# NP_001038037.3, myosin regulatory light chain 2 protein isoform 1 in Sus scrofa

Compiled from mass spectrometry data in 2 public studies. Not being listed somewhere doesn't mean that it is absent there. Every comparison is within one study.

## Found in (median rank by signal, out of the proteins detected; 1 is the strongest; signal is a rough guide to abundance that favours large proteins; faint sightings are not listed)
muscle satellite cells; #180 of 2700 (1 study)
skeletal muscle; #470 of 1400 (1 study)

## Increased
skeletal muscle of domestic pigs; DMD exon 52 deletion vs wild type, younger than 1 week: 1.6× (n=4)